Title: Homo sapiens CD81 antigen (CD81) (entries 1 to 263 of 1053)

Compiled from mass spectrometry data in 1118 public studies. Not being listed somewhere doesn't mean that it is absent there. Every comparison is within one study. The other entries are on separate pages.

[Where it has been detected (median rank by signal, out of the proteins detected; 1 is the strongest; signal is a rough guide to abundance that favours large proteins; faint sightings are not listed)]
high-grade glioma — #93 of 4600 (1 study)
medulla oblongata — #89 of 2900 (1 study)
iPSC-derived endothelial cells — #190 of 6700 (1 study)
parietal cortex — #150 of 3700 (1 study)
urinary bladder — #160 of 4600 (1 study)
brainstem — #160 of 4000 (1 study)
occipital cortex — #170 of 3800 (1 study)
thoracic aorta — #230 of 6800 (1 study)
hTERT-BJ-5ta fibroblasts — #160 of 2300 (1 study)
cerebellar cortex — #130 of 1500 (1 study)
aortic valve — #210 of 3800 (1 study)
temporal lobe — #220 of 3800 (1 study)
femoral artery — #220 of 3600 (1 study)
myotubes — #190 of 2500 (3 studies, 120 to 720)
white matter — #220 of 2600 (5 studies, 59 to 1100)
seminal vesicle — #190 of 1800 (1 study)
anus — #230 of 2600 (1 study)
adipose-derived stem cells — #260 of 3100 (1 study)
appendix — #220 of 2000 (1 study)
breast milk — #100 of 460 (1 study)
thyroid — #230 of 2200 (1 study)
ovary — #300 of 3600 (2 studies, 290 to 310)
right atrial appendage — #320 of 3900 (1 study)
epiretinal membrane — #180 of 1200 (1 study)
pancreatic stellate cells — #350 of 4200 (1 study)
inner limiting membrane — #150 of 670 (1 study)
MelJuSo cells — #460 of 6700 (1 study)
adrenal medulla — #300 of 2400 (1 study)
microglia — #530 of 7200 (1 study)
olfactory bulb — #370 of 3000 (2 studies, 350 to 390)
AMO-1 cells — #510 of 5300 (1 study)
patient-derived tumoroids — #600 of 6600 (1 study)
H4 cells — #530 of 5100 (1 study)
amygdala — #310 of 1700 (1 study)
OMM2.5 cells — #440 of 3400 (1 study)
liver — #530 of 4800 (17 studies, middle half 330 to 1300)
paraganglioma — #460 of 3500 (1 study)
3D bone model — #460 of 3300 (1 study)
dermal interstitial fluid — #290 of 1300 (1 study)
bone marrow mesenchymal stromal cells — #560 of 4800 (2 studies, 220 to 890)
circulating osteoprogenitor cells — #440 of 2900 (1 study)
colon submucosa/wall — #460 of 3000 (1 study)
NCI-H660 cells — #810 of 9500 (1 study)
dermal fibroblasts — #630 of 5300 (10 studies, middle half 440 to 950)
semen — #240 of 780 (1 study)
QBI-293 cells — #730 of 7000 (1 study)
intestine — #410 of 2200 (1 study)
COR-L24 cells — #810 of 8500 (1 study)
synovial fibroblasts — #560 of 4100 (2 studies, 320 to 820)
blood outgrowth endothelial cells — #830 of 8300 (1 study)
HFF-1 cells (Homo sapiens with Monkeypox virus) — #500 of 3000 (1 study)
hepatic stellate cells — #740 of 6400 (1 study)
motor cortex — #520 of 3000 (1 study)
hippocampus — #610 of 4100 (3 studies, 350 to 2300)
bone marrow mesenchymal progenitor cells — #560 of 3500 (1 study)
skin fibroblasts — #640 of 4400 (7 studies, 330 to 2200)
menstrual blood-derived mesenchymal stem cells — #340 of 1300 (1 study)
lentoid bodies — #900 of 8700 (1 study)
fibroblasts — #670 of 4700 (5 studies, 130 to 3600)
dental pulp stem cells — #650 of 4400 (1 study)
prostate — #500 of 2500 (2 studies, 97 to 900)
skeletal muscle myotubes — #580 of 3400 (2 studies, 210 to 960)
abdominal aorta — #240 of 600 (1 study)
kidney organoids — #620 of 3800 (2 studies, 190 to 1100)
substantia nigra — #420 of 1600 (3 studies, 340 to 510)
frontal cortex — #640 of 3700 (5 studies, 160 to 1000)
lung fibroblasts on scaffold — #210 of 390 (1 study)
telencephalic organoids — #830 of 5900 (1 study)
endometrium — #680 of 4000 (1 study)
143B cells — #740 of 4500 (1 study)
BJ fibroblasts — #550 of 2500 (1 study)
Tig120 fibroblasts — #650 of 3500 (1 study)
liver endothelial cells — #1000 of 8400 (1 study)
alveolar type 2 epithelial cells — #570 of 2600 (1 study)
temporal cortex — #770 of 4800 (2 studies, 750 to 800)
endothelial colony forming cells — #1000 of 8300 (1 study)
NT2-D1 cells — #790 of 4800 (1 study)
LP-1 cells — #1000 of 8100 (1 study)
hTERT RPE-1 cells — #960 of 7100 (3 studies, 890 to 1900)
amnion — #530 of 2100 (1 study)
LGG275 astrocytoma cells — #850 of 5300 (1 study)
glioblastoma — #660 of 3200 (5 studies, 160 to 2100)
KYSE-270 cells — #1100 of 8300 (1 study)
dentate gyrus — #820 of 4900 (1 study)
mature monocyte-derived dendritic cells — #730 of 3800 (1 study)
HGEK-16 gingival keratinocytes (Homo sapiens with Aggregatibacter actinomycetemcomitans) — #680 of 3300 (1 study)
cardiac endothelial cells — #1100 of 8400 (1 study)
bone marrow stromal stem cells — #730 of 3700 (1 study)
IMR-32 cells — #680 of 3200 (1 study)
meningioma — #560 of 2100 (1 study)
LS174T cells — #840 of 4700 (2 studies, 370 to 1300)
myospheres — #610 of 2500 (1 study)
visceral adipose tissue — #590 of 2300 (3 studies, 480 to 710)
ARPE-19 cells — #1100 of 8300 (1 study)
lung endothelial cells — #1200 of 8500 (1 study)
tonsil — #760 of 3600 (2 studies, 330 to 1200)
iPSC-derived midbrain dopaminergic neurons — #1000 of 6800 (2 studies, 410 to 1700)
hippocampal graft (Homo sapiens with Mus musculus) — #1100 of 7600 (1 study)
glioblastoma stem cells — #690 of 2900 (2 studies, 460 to 920)
carotid artery — #450 of 1200 (2 studies, 190 to 720)
kidney endothelial cells — #1200 of 8500 (1 study)
cytotrophoblast progenitor cells — #700 of 2900 (1 study)
iPSC-derived cardiomyocytes — #1000 of 6000 (7 studies, 300 to 1700)
monocyte-derived mature dendritic cells — #820 of 3900 (1 study)
tumor-associated macrophages — #900 of 4700 (2 studies, 700 to 1100)
dorsolateral prefrontal cortex — #710 of 2800 (1 study)
adrenal gland — #1000 of 5600 (2 studies, 560 to 1400)
iris — #710 of 2800 (1 study)
SGBS preadipocytes — #690 of 2600 (1 study)
cerebellum — #830 of 3700 (5 studies, 100 to 2000)
outer annulus fibrosus — #530 of 1500 (1 study)
dermis — #690 of 2500 (2 studies, 550 to 840)
stem cell-derived cardiomyocyte aggregates — #870 of 4000 (1 study)
SK-MEL-239 cells — #960 of 4700 (1 study)
brain endothelial cells — #1300 of 8500 (1 study)
monocyte-derived macrophages — #1000 of 5000 (8 studies, middle half 370 to 1100)
skin organoid epidermis — #1200 of 7100 (1 study)
SaOS-2 cells — #1000 of 5400 (2 studies, 650 to 1400)
heart — #920 of 4200 (3 studies, 290 to 1400)
pancreatic tumor — #1000 of 5100 (4 studies, 950 to 3600)
HGEK-16 gingival keratinocytes (Homo sapiens with Aggregatibacter aphrophilus) — #830 of 3300 (1 study)
monocyte-derived mature dendritic cells (Homo sapiens with Human alphaherpesvirus 2) — #900 of 3900 (1 study)
colon — #860 of 3600 (4 studies, 110 to 1800)
mature monocyte-derived dendritic cells (Homo sapiens with human herpesvirus 2) — #900 of 3800 (1 study)
frontal lobe — #800 of 3000 (1 study)
OV231 cells — #1200 of 7200 (1 study)
retinal pigment epithelium — #1200 of 7100 (1 study)
carotid atherosclerotic plaque — #810 of 3000 (2 studies, 720 to 900)
placenta barrier model — #1300 of 7000 (1 study)
MV4-11 cells — #1200 of 6000 (5 studies, 570 to 3000)
HBLAK cells — #740 of 2400 (1 study)
cardiac microtissue — #870 of 3300 (1 study)
gingival fibroblasts (Homo sapiens with Human alphaherpesvirus 1) — #1100 of 5200 (1 study)
prefrontal cortex — #1100 of 5000 (2 studies, 420 to 1700)
Ramos cells — #1000 of 4500 (5 studies, 770 to 4500)
bronchoalveolar lavage fluid — #680 of 2000 (3 studies, 660 to 1400)
HMC3 cells — #1400 of 8100 (2 studies, 1300 to 1500)
nasal mucosa — #460 of 860 (1 study)
blastocyst — #1200 of 5800 (1 study)
Huh7 xenograft tumor (Homo sapiens with Mus musculus) — #1000 of 4400 (1 study)
skin — #780 of 2400 (8 studies, middle half 420 to 1100)
myoblasts — #700 of 2000 (1 study)
HGEK-16 gingival keratinocytes — #880 of 3100 (1 study)
monocyte-derived mature dendritic cells (Homo sapiens with Human alphaherpesvirus 1) — #990 of 3900 (1 study)
A549-ACE2 cells (Homo sapiens with Severe acute respiratory syndrome-related coronavirus) — #1200 of 5700 (1 study)
HFF-1 cells — #1100 of 4700 (4 studies, 490 to 1700)
premotor cortex — #980 of 3700 (1 study)
glioma stem cells — #1400 of 7000 (3 studies, 190 to 6100)
H460 cells — #880 of 3000 (1 study)
left atrial appendage — #760 of 2200 (1 study)
ovarian tumor — #1400 of 7300 (3 studies, 850 to 3600)
WI-38 cells — #820 of 2500 (1 study)
HFFF-TERT fibroblasts (Homo sapiens with human cytomegalovirus) — #1200 of 5800 (1 study)
B-ALL cells — #700 of 1800 (1 study)
olfactory neuroepithelial cells — #890 of 2900 (1 study)
HGEK-16 gingival keratinocytes (Homo sapiens with Aggregatibacter aphrophilus with Aggregatibacter actinomycetemcomitans) — #940 of 3300 (1 study)
urine — #440 of 730 (3 studies, 420 to 1300)
cerebral cortex — #1200 of 5600 (3 studies, 760 to 1500)
adipocytes — #1000 of 3700 (2 studies, 560 to 1500)
OCI-AML3 cells — #1100 of 4300 (3 studies, 680 to 2200)
SW1990 cells — #1400 of 7000 (1 study)
craniopharyngioma — #1000 of 3600 (1 study)
lung microvascular endothelial cells — #1100 of 4600 (1 study)
mammary gland — #510 of 950 (1 study)
HFE145 cells — #810 of 2400 (1 study)
interventricular septum — #1200 of 5400 (1 study)
PEO1 cells — #1300 of 6300 (1 study)
HT-29 cells — #1600 of 9100 (3 studies, 1300 to 3100)
olfactory mucosa — #980 of 3300 (1 study)
BEAS-2B cells — #850 of 2500 (1 study)
pancreatic tumor stroma — #750 of 1900 (1 study)
iPSC-derived astrocytes — #1400 of 6800 (3 studies, 1000 to 1600)
cerebrospinal fluid — #520 of 910 (4 studies, 440 to 560)
lung — #1100 of 4000 (8 studies, middle half 760 to 1200)
left ventricle — #1200 of 5000 (5 studies, 450 to 2400)
brown adipocytes — #970 of 3100 (1 study)
placental villi (Homo sapiens with Zika virus) — #1000 of 3200 (1 study)
jejunal mucosa — #1400 of 6400 (1 study)
HSMM-C3 cells — #1100 of 4100 (1 study)
MNT-1 cells — #1400 of 5800 (2 studies, 600 to 2100)
mature monocyte-derived dendritic cells (Homo sapiens with human herpesvirus 1) — #1100 of 3800 (1 study)
iPSC-derived skeletal muscle cells — #610 of 1200 (1 study)
pancreatic islets — #1100 of 3600 (3 studies, 29 to 2700)
sperm — #1300 of 5000 (4 studies, 520 to 2300)
subcutaneous adipose tissue — #1000 of 3100 (4 studies, 440 to 1600)
iPSC-derived cortical neurons — #1300 of 5500 (2 studies)
medulloblastoma — #1500 of 7200 (1 study)
epidermis of skin equivalent — #1100 of 3700 (1 study)
coronary artery smooth muscle cells — #1100 of 3600 (2 studies, 760 to 1400)
amniotic fluid cells — #870 of 2200 (2 studies, 660 to 1100)
Ewing sarcoma cells — #1600 of 7300 (1 study)
H1975 cells — #1000 of 3000 (1 study)
iPSC-derived macrophages — #1300 of 5300 (3 studies, 140 to 2700)
ileum — #1100 of 3500 (1 study)
head and neck squamous cell carcinoma tumor — #1800 of 9200 (1 study)
HEK293 cells — #1400 of 6000 (38 studies, middle half 950 to 2300)
SK-N-BE(2)-C cells — #1300 of 4700 (1 study)
SU.86.86 cells — #1700 of 7900 (1 study)
breast — #1200 of 4200 (4 studies, 370 to 2000)
Kasumi-1 cells — #1400 of 5200 (2 studies, 720 to 2000)
organotypic epidermis — #1500 of 6700 (1 study)
sensorimotor cortex — #1100 of 3200 (1 study)
MCF7-TR cells — #1100 of 3100 (1 study)
HMEC-1 cells — #1100 of 3300 (1 study)
LNCaP cells — #1300 of 5000 (8 studies, middle half 1200 to 1600)
colorectal tumor — #1400 of 5100 (4 studies, 740 to 4300)
92-1 cells — #1000 of 2900 (1 study)
induced hepatocytes — #1500 of 5900 (1 study)
umbilical vein endothelial cells — #1400 of 5600 (4 studies, 1100 to 2900)
MUTZ-3 cells — #1200 of 4200 (1 study)
aortic endothelial cells — #1500 of 6100 (2 studies)
451Lu cells — #1200 of 4000 (1 study)
mitral valve — #1100 of 3000 (1 study)
placental villi — #1100 of 3200 (1 study)
OPM-2 cells — #1700 of 8100 (1 study)
CD8+ T cell clones — #1000 of 2800 (1 study)
hepatocyte spheroids — #1100 of 3400 (2 studies, 1000 to 1200)
NCI-H292 cells — #880 of 2000 (1 study)
kidney cortex — #1300 of 4600 (2 studies, 680 to 2000)
PeTa cells — #1200 of 3700 (1 study)
HT-1080 cells — #1600 of 6600 (4 studies, 680 to 3000)
JJN-3 cells — #1800 of 8400 (1 study)
middle temporal gyrus — #1100 of 3200 (1 study)
intrahepatic cholangiocarcinoma cell lines — #1000 of 2700 (1 study)
monocyte-derived dendritic cells — #910 of 2100 (1 study)
liver sinusoidal endothelial cells — #1600 of 6800 (1 study)
kidney — #1100 of 3000 (5 studies, 790 to 2500)
HEK293T cells — #1500 of 5500 (31 studies, middle half 1200 to 2000)
OVCAR-8 cells — #1500 of 6000 (3 studies, 650 to 1900)
EA.hy926 cells — #1800 of 7900 (2 studies, 1400 to 2100)
diffuse intrinsic pontine glioma cells — #1100 of 3300 (1 study)
SKM-1 cells — #1500 of 6000 (1 study)
iPSC-derived neurons — #1700 of 6800 (6 studies, 640 to 2100)
colorectal cancer organoids — #1600 of 6400 (1 study)
UPMD2 cells — #1100 of 3200 (1 study)
ERα-CALUX cells — #1400 of 4700 (1 study)
SW480 cells — #1600 of 6500 (9 studies, middle half 1500 to 3600)
fibroblastic foci — #1000 of 2700 (1 study)
SK-N-SH cells — #1200 of 3300 (1 study)
HUVEC — #1800 of 7500 (4 studies, 170 to 2400)
epidermal keratinocytes — #940 of 2100 (2 studies, 820 to 1100)
choroid plexus organoids — #1600 of 6300 (1 study)
meibomian gland carcinoma cells — #1200 of 3800 (1 study)
1321N1 cells — #2100 of 11000 (1 study)
brain — #1400 of 4500 (2 studies, 170 to 2600)
C-28/I2 cells — #1300 of 3800 (1 study)
inner annulus fibrosus — #640 of 970 (1 study)
internal thoracic artery endothelial cells — #1100 of 3000 (1 study)
SK-MEL-28 cells — #1700 of 7000 (2 studies, 1700 to 1800)
RPE1 cells — #1300 of 3800 (2 studies, 1200 to 1400)
WaGa cells (Homo sapiens with Merkel cell polyomavirus) — #1400 of 4200 (1 study)
kidney tubular epithelial cells — #2000 of 9200 (1 study)
WM239A cells — #1800 of 7200 (1 study)
MCF7 and T47D cells — #1800 of 7400 (1 study)
MEG-01 cells — #1800 of 7300 (2 studies, 1300 to 2300)
meninges — #1100 of 2800 (2 studies, 300 to 1900)
synovial membrane — #1800 of 7000 (1 study)
U251 cells — #1600 of 5400 (3 studies, 1300 to 5300)
left ventricle myocardium — #1100 of 2700 (2 studies, 1000 to 1200)
HL-60 cells — #1600 of 5700 (3 studies, 1400 to 3300)
BLM cells — #1900 of 7700 (1 study)
Jurkat cells — #1700 of 6200 (15 studies, middle half 1300 to 2700)
retina — #1400 of 4100 (2 studies, 570 to 2200)